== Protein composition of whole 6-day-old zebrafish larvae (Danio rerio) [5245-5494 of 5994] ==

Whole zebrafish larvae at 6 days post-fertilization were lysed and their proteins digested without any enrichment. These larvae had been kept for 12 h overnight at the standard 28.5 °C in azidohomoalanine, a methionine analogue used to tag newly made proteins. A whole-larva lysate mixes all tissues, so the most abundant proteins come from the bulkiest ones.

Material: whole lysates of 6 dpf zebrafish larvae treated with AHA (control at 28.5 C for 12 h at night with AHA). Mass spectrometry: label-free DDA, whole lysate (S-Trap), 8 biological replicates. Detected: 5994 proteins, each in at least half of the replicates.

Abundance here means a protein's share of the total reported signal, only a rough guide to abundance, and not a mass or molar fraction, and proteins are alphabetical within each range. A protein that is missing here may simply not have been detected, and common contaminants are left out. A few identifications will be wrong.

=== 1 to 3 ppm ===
A0A0G2KYP3 (Uncharacterized protein); A0A2R8QRG0 (Uncharacterized protein); abcc4 (ATP-binding cassette sub-family C member 7) [A0A2R8Q6E0]; ablim1b (Actin-binding LIM protein 1b) [U3JB13]; ADTN (Dystrobrevin) [A2CJ03]; akap10 (A kinase (PRKA) anchor protein 10) [E9QB82]; aldh9a1b (4-trimethylaminobutyraldehyde dehydrogenase B) [Q802W2]; amacr (Alpha-methylacyl-CoA racemase) [A0A2R8QEJ3]; ankrd13d (Ankyrin repeat domain 13 family, member D) [A0A0R4IXI0]; aox3 (Xanthine dehydrogenase) [M1ZMM0]; arfgef2 (ADP-ribosylation factor guanine nucleotide-exchange factor 2 (brefeldin A-inhibited)) [E7FCG1]; arhgap5 (Rho GTPase-activating protein 5) [F1R372]; arhgef7a (Rho guanine nucleotide exchange factor (GEF) 7a) [F1QMD3]; arid3a (AT-rich interactive domain-containing protein 3A) [A0A0N4STX9]; as3mt (Arsenite methyltransferase) [B8JIF1]; ascc3 (Activating signal cointegrator 1 complex subunit 3) [E7FCJ6]; atp8b1 (Phospholipid-transporting ATPase) [E7FFK0]; atp9a (Phospholipid-transporting ATPase) [A0A2R8RKF4].
bod1l1 (Biorientation of chromosomes in cell division 1-like 1) [A0A0R4IQX3]; camsap3 (Calmodulin-regulated spectrin-associated protein family, member 3) [E7F3U0]; cb365 (Eukaryotic elongation factor 2 kinase) [E7F318]; ccdc101 (SAGA complex-associated factor 29) [F1QQW7]; cdcp1b (CUB domain containing protein 1b) [A0A2R8PY98]; CH1073-429G16.1 (C2 calcium-dependent domain-containing 5) [B8JLR9]; CHD-8 (Chromodomain-helicase-DNA-binding protein 8) [E7FH24]; chia.6 (Chitinase) [A0A0R4IJ02]; cnot2 (CCR4-NOT transcription complex, subunit 2) [A4QN63]; commd3 (COMM domain-containing protein 3) [F1RE23]; cox5b1 (Cytochrome c oxidase polypeptide Vb) [A0A2R8QF52]; cpa4 (Carboxypeptidase A4) [F1QRY2]; dcp1a (Decapping mRNA 1A) [A0A0R4IBD6]; ddx10 (RNA helicase) [F8W3D4]; dhx35 (Zgc:158828) [F8W4S6]; dqx1 (DEAQ box RNA-dependent ATPase 1) [E7F4G5]; dtd2 (D-aminoacyl-tRNA deacylase) [F1QCP5]; ehd4 (EH-domain-containing 4) [F1QZ37].
epn3a (Epsin 3a) [E7F2A4]; esyt2a (Extended synaptotagmin-like protein 2a) [E7FF26]; evla (Ena/VASP-like protein) [A0A2R8RIU8]; fam129aa (Niban apoptosis regulator 1a) [Q5RG84]; fam20b (Glycosaminoglycan xylosylkinase) [Q5RH51]; fb48g05 (Transcription factor AP-2 gamma (activating enhancer-binding protein 2 gamma)) [Q5PQZ4]; fb60e03 (Sulfotransferase) [Q1L875]; fd50h12 (Rapunzel 5) [F1R8L3]; fryb (Furry homolog b (Drosophila)) [E9QHC8]; G6pt1 (Solute carrier family 37 member 4b) [F1QPV0]; hao1 (Hydroxyacid oxidase (glycolate oxidase) 1) [K7DY73]; hycc1 (Hyccin) [Q6P121]; il1rapl1a (Interleukin-1 receptor accessory protein-like 1-A) [B6ZK76]; im:5916170 (Non-specific serine/threonine protein kinase) [F1QZR2]; im:7144246 (PAXX non-homologous end joining factor) [B3DFL2]; im:7147158 (Phosphatidylinositol 3-kinase catalytic subunit type 3) [F1Q9F3]; im:7151147 (Engulfment and cell motility 1 (ced-12 homolog, C. elegans)) [A0A0R4IHP8]; im:7157162 (Pyruvate dehyrogenase phosphatase catalytic subunit 1) [A9JRU2].
im:7165310 (Torsin) [E9QG29]; ING3 (Inhibitor of growth protein) [Q6TEM2]; ints7 (Integrator complex subunit 7) [Q8JGR7]; islr2 (Immunoglobulin superfamily-containing leucine-rich repeat 2) [F1QNH9]; itga2.2 (Integrin, alpha 2 (CD49B, alpha 2 subunit of VLA-2 receptor), tandem duplicate 2) [F1QC06]; jupb (Junction plakoglobin) [F1QUV8]; kcna2b (Potassium voltage-gated channel subfamily A member 2) [A9JTD2]; kif13ba (Kinesin family member 13Ba) [X1WFZ0]; madh3 (Mothers against decapentaplegic homolog) [Q8AY15]; MMI-beta (Myosin Ic, paralog a) [A0A0H2UKD8]; mpp3a (Membrane protein, palmitoylated 3a (MAGUK p55 subfamily member 3)) [X1WFJ8]; mprip (Myosin phosphatase Rho-interacting protein) [A0A0R4IE40]; mpzl1l (Myelin protein zero-like 1 like) [E9QC94]; mrpl13 (Mitochondrial ribosomal protein L13) [F1QQ34]; mrpl49 (39S ribosomal protein L49, mitochondrial) [E7F2U2]; msn3 (Misshapen-like kinase 1) [A0A2R8QM71]; mtmr2 (Phosphatidylinositol-3,5-bisphosphate 3-phosphatase MTMR2) [A0JMK5]; myo6b (Unconventional myosin-6) [E7FGA0].
naalad2 (N-acetylated alpha-linked acidic dipeptidase 2) [F1RD57]; Nogo-B (Reticulon) [F1QT89]; nsrp1 (Coiled-coil domain-containing protein 55) [F1R8E3]; otx2 (Homeobox protein OTX2) [Q91981]; pde4ba (Phosphodiesterase) [E7FH06]; pde6b (Phosphodiesterase) [E7F5I9]; phf3 (PHD finger protein 3) [B8A483]; pigu (Phosphatidylinositol glycan anchor biosynthesis, class U) [F1RES7]; plxnb2b (Plexin b2b) [E7FGY1]; ppp1r9a (Protein phosphatase 1, regulatory subunit 9A) [F6NTM9]; pre1 (Presenilin) [F1Q8Y6]; prkd2 (Protein kinase C) [A0A2R8RW52]; psmg1 (Proteasome assembly chaperone 1) [Q6DG91]; ptprfb (Protein-tyrosine-phosphatase) [A0A2R8QMX8]; ptprz1b (Protein-tyrosine-phosphatase) [B8A5J4]; r3hcc1l (R3H domain and coiled-coil-containing 1-like) [E7F1G4]; rab23 (RAB23, member RAS oncogene family) [B8A453]; rbm26 (RNA-binding motif protein 26) [A0A0R4IYE4].
rbm47 (RNA-binding protein 47) [A0A8M1NHK4]; rdbp (Negative elongation factor E) [Q1LWQ2]; rif1 (Replication timing regulatory factor 1) [A0A2R8Q220]; rims1a (Regulating synaptic membrane exocytosis 1a) [A0A2R8QE86]; sdad1 (Protein SDA1) [A0A0R4IYN8]; sec14l7 (SEC14-like lipid-binding 7) [A0A0R4IAC3]; si:ch211-170d8.5 (Asialoglycoprotein receptor-like 1) [A9C461]; si:ch211-198n5.11 [A0A2R8QNN1]; si:ch211-207i1.2 [R4GE14]; si:ch73-173p19.1 (Si:ch73-173p19.1) [E7FGB9]; si:ch73-236c18.7 [A0A0R4IRX1]; si:dkey-222b8.2 (SNARE-associated protein Snapin) [Q1L8R9]; si:dkey-245f7.1 (Nuclear receptor-interacting protein 2) [B0S7J7]; si:dkey-41c6.3 (Si:dkey-41c6.3) [A0A0R4IDF1]; si:dkeyp-52c3.2 (Si:dkeyp-52c3.2) [K7DYH3]; slc25a46 (Mitochondrial outer membrane protein SLC25A46) [Q6DGU5]; slc35f6 (Solute carrier family 35 member F6) [Q5SNR2]; smarca2 (SWI/SNF-related, matrix-associated, actin-dependent regulator of chromatin, subfamily a, member 2) [A0A0R4IJ25].
smg9 (Protein SMG9) [E7F7F6]; spag9b (Uncharacterized protein) [E7F4K5]; stard10 (StAR-related lipid transfer (START) domain-containing 10) [Q6P0C0]; stb2 (Vang-like protein) [B0V210]; taok1b (TAO kinase 1b) [A0A0R4IP53]; tmem66 (Store-operated calcium entry-associated regulatory factor) [J9PBQ1]; tmlhe (Epsilon-trimethyllysine 2-oxoglutarate dioxygenase) [E7F0M9]; tspan14 (Tetraspanin) [B8JL23]; ube2f (NEDD8-conjugating enzyme UBE2F) [Q6NY82]; ugt1a4 (UDP-glucuronosyltransferase) [Q561S7]; vcpip1 (Ubiquitinyl hydrolase 1) [F1REJ4]; wbscr22 (BUD23 rRNA methyltransferase and ribosome maturation factor) [A3KNP4]; wu:fj29c10 (Pyridoxal-dependent decarboxylase domain-containing protein 1) [A0A2R8QBE4]; wu:fj36c02 (DnaJ (Hsp40) homolog, subfamily A, member 3A) [Q7ZUW0]; wu:fj45h02 (28S ribosomal protein S18-2, mitochondrial) [Q566S7]; zgc:100861 (Family with sequence similarity 151 member B) [A2BGP9]; zgc:103574 (Sulfatase-modifying factor 2) [Q5XJ75]; zgc:110436 (Derlin) [Q4VBS8].
zgc:123028 (Matrilin-3b) [Q5NIW0]; zgc:153020 (G protein-coupled receptor kinase) [Q08CJ6]; zgc:153609 (AVL9 homolog (S. cerevisiase)) [A0A0R4IRC7]; zgc:158135 (Phosphatidylserine decarboxylase proenzyme, mitochondrial) [A1A5T2]; zgc:158868 [A5WW49]; zgc:193500 (Calmodulin-like 4a) [B3DGM2]; zgc:64079 (Stx8 protein) [Q7T361]; zgc:65944 (RAB guanine nucleotide exchange factor (GEF) 1) [Q6P6Y4]; zgc:66327 (TIP41-like protein) [F1QRY4]; zgc:77689 (GAIP c-terminus interacting protein 2) [Q7ZV93]; zgc:92230 (Phosphoglycerate mutase) [Q6DHM0]; zgc:92432 (Syntrophin, basic 1) [Q6GMG2]; zmym2 (Zinc finger, MYM-type 2) [B0S766]; zw10 (Zw10 kinetochore protein) [F1QYH5].

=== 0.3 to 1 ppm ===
abcd1 (ATP-binding cassette sub-family D member 1) [F1RBC8]; acot15 (Acyl-CoA thioesterase 15) [F1REM1]; akap12b (A kinase (PRKA) anchor protein 12b) [A0A2R8Q9F2]; alg1 (ALG1 chitobiosyldiphosphodolichol beta-mannosyltransferase) [F1Q8U9]; arhgap4b (Rho GTPase-activating protein 4b) [E7FEI6]; armh3 (Armadillo-like helical domain-containing protein 3) [Q6PGW3]; astn1 (Astrotactin 1) [F1Q5X4]; atp23 (Mitochondrial inner membrane protease ATP23 homolog) [A4IGF3]; c6orf93 (Protein LTV1 homolog) [F1R9T9]; caiap (CARD- and ANK-domain containing inflammasome adapter protein) [Q5TYM7]; camk1a (Calcium/calmodulin-dependent protein kinase Ia) [X1WGN0].
chl1b (Cell adhesion molecule L1-like b) [A0A0H2UKQ6]; chm (Rab proteins geranylgeranyltransferase component A) [F1Q9R8]; citb (Citron rho-interacting serine/threonine kinase b) [F1QN82]; clic6 (Chloride intracellular channel 6) [A0A286YBT4]; cln5 (Uncharacterized protein) [A0A2R8QDG4]; cntnap3 (Contactin-associated protein family member 3) [F1QGK4]; cog1 (Conserved oligomeric Golgi complex subunit 1) [A0A0R4IXT6]; cwc22 (Pre-mRNA-splicing factor CWC22 homolog) [Q08C72]; cx32.3 (Gap junction protein) [Q7T2D7]; CYP1A (Unspecific monooxygenase) [Q8UW07]; cyth1 (Cytohesin 1-like protein) [Q6PW01].
dlg2 (Disks large homolog 2) [Q5PYH7]; dnajc17 (DnaJ (Hsp40) homolog, subfamily C, member 17) [A0A0R4ILG8]; dpy19l1l (Dpy-19-like 1, like (H. sapiens)) [E7FB04]; ebf1a (Transcription factor COE1-A) [A0A0R4IWI1]; egfra (Receptor protein-tyrosine kinase) [A0A0R4IFV9]; egln1 (Egl-9 family hypoxia-inducible factor 1b) [F6P6J7]; eif4g3a (Eukaryotic translation initiation factor 4 gamma, 3a) [A0A140LGN9]; exoc6 (Exocyst complex component) [E7FGR3]; fb43h07 (Galactokinase 2) [E7FDP4]; fbln7 (Fibulin 7) [E7FFU9]; fc23d02 (Polypeptide N-acetylgalactosaminyltransferase) [Q6NX01].
fc28d04 (Apolipoprotein A-IV b, tandem duplicate 2) [B3DHC5]; fc35d05 (1-acylglycerol-3-phosphate O-acyltransferase 5 (lysophosphatidic acid acyltransferase, epsilon)) [F1QDN6]; fc38d04 (M-phase phosphoprotein 8) [B0S768]; fk52a05 (Amyloid beta (A4) precursor-like protein 2) [A0A2R8Q4V0]; fl03a12 (Transcription initiation factor TFIID subunit 12) [Q6P013]; foxo3b (Forkhead box O3b) [Q5TYS1]; foxo4 (Forkhead box O4) [F1R3E6]; frg1 (FSHD region gene 1) [Q566W5]; gpx1b (Glutathione peroxidase) [Q66IE1]; hectd3 (HECT domain-containing 3) [F1Q5V5]; herc2 (HECT-type E3 ubiquitin transferase) [E7EYK8].
hm:zeh1186 (Mcfd2 protein) [Q5XJ39]; hmbox1b (Homeobox domain-containing protein) [A0A2R8QGC2]; im:7135982 (G patch domain-containing 1) [G1K2G6]; im:7138455 (Coiled-coil domain-containing 51) [F1QRW6]; im:7147584 (Acid phosphatase 6, lysophosphatidic) [A8WG92]; ints12 (Integrator complex subunit 12) [Q6IQU7]; ints4 (Integrator complex subunit 4) [E7F2X3]; irf2bp2a (Interferon regulatory factor 2-binding protein 2-A) [Q6NZT6]; jagn1b (Protein jagunal homolog 1-B) [Q1L864]; jmy (Junction-mediating and -regulatory protein) [Q6NVC9]; LOC101885612 (Si:ch73-42p12.2) [A0A2R8Q9P1].
LOC405768 (Sterile alpha motif and leucine zipper containing kinase AZK) [I3ISI6]; lrrc8aa (Leucine-rich repeat-containing 8 VRAC subunit Aa) [E9QIH3]; marc2 (Mitochondrial amidoxime reducing component 1) [F1QNZ1]; max (Protein max) [P52161]; mdga2a (Uncharacterized protein) [A0A2R8Q7M4]; mfn1b (Mitofusin 1b) [A0A0R4IXR0]; micu3b (Mitochondrial calcium uptake family, member 3b) [E7FF65]; mipepa (Mitochondrial intermediate peptidase) [A0A2R9YJP0]; mrrf (Mitochondrial ribosome recycling factor) [F1QJ48]; mtpap (Mitochondrial poly(A) polymerase) [E7FEW2]; mycbp2 (E3 ubiquitin-protein ligase MYCBP2) [F1RD40].
myofl (Myoferlin-like) [E7EXL6]; nol7 (Nucleolar protein 7) [F1QS46]; PAN2 (PAN2-PAN3 deadenylation complex catalytic subunit PAN2) [E9QJN4]; paplna (Papilin a, proteoglycan-like sulfated glycoprotein) [X1WHI6]; patl1 (Protein PAT1 homolog 1) [F1QIN2]; pdzd11 (PDZ domain-containing protein 11) [Q6NXB2]; phf10 (PHD finger protein 10) [Q6NWE1]; ppa1a (Inorganic diphosphatase) [A0A0R4IMM5]; ppm1j (Protein phosphatase, Mg2+/Mn2+-dependent, 1J) [A0A2R8S086]; ppp1r14a (Protein phosphatase 1, regulatory (Inhibitor) subunit 14A) [Q567W8]; rassf8 (Forkhead box P4) [B3DJK9].
rc3h1a (RING-type E3 ubiquitin transferase) [A0A2R8QKK6]; retreg1 (Reticulophagy regulator 1) [E7F444]; rfx3 (Transcription factor RFX3) [A0JMF8]; rprd2b (Regulation of nuclear pre-mRNA domain-containing 2b) [F1Q4R4]; sgc1b1 (Guanylate cyclase) [F1QNR4]; si:ch211-285f17.1 [E7FAE9]; si:dkey-251i10.1 (ADP/ATP translocase) [A2CEZ0]; si:dkeyp-123h10.2 (Si:dkeyp-123h10.2) [B8A5Y8]; slc12a9 (Solute carrier family 12 member 9) [A2BFP5]; slc22a18 (Solute carrier family 22 member 18) [F1QCN1]; smg1 (Non-specific serine/threonine protein kinase) [A0A2R8QK29].
smpd1 (Sphingomyelin phosphodiesterase) [F8W546]; stab1 (FEEL-1) [E0CZJ3]; sult4a1 (Sulfotransferase) [A0A0R4ICJ4]; tab1 (TGF-beta-activated kinase 1/MAP3K7-binding protein 1) [F1QKC2]; tbl1xr1 (Tbl1x receptor 1b) [A5WVU0]; tprkb (EKC/KEOPS complex subunit TPRKB) [A0A2R8QN58]; tradd (Tumor necrosis factor receptor type 1-associated DEATH domain protein) [Q9I9N5]; trnt1 (tRNA nucleotidyl transferase, CCA-adding, 1) [A0A2R8RYZ2]; TRPM4b1 (Transient receptor potential cation channel, subfamily M, member 4b, transient receptor potential cation channel, subfamily M, member 4b, tandem duplicate 2) [F1RC25]; ubash3ba (Ubiquitin-associated and SH3 domain-containing Ba) [A2BFG9]; ube2o (UBC core domain-containing protein) [A0A0G2KHN8].
wars2 (Tryptophanyl-tRNA synthetase) [B0S5M9]; wdr13 (WD repeat domain 13) [B0R1B2]; wdr75 (WD repeat-containing protein 75) [Q7ZVR1]; wdr81 (WD repeat-containing protein 81) [E7FEV0]; wu:fc95f02 (Bromodomain-containing 7) [B0S7E1]; zfr2 (Zinc finger RNA-binding protein 2) [F6PD25]; zgc:123336 (Cytosolic Fe-S cluster assembly factor nubp2) [F1REW2]; zgc:162218 (DnaJ homolog subfamily C member 10) [A4IG47]; zgc:163083 [A0A0R4IQ77]; zgc:55876 (Serine/arginine-rich splicing factor 2) [Q6NZT9]; znf362b (Zgc:162623 protein) [A3KNX0].